# Chlamydomonas reinhardtii DHC10 – Dynein-1-beta heavy chain, flagellar inner arm I1 complex [Q9MBF8]

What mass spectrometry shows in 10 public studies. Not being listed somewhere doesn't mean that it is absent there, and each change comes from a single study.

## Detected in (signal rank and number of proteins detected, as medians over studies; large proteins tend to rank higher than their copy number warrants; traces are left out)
cultured cells	rank 1700 of 3300 (6 studies, 1100 to 3100)

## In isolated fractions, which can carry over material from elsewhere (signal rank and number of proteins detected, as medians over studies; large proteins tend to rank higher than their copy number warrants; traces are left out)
cultured cells, cilia	rank 8 of 820 (1 study)
cilia	rank 85 of 1000 (2 studies, 55 to 120)
flagella, membrane and matrix	rank 130 of 560 (1 study)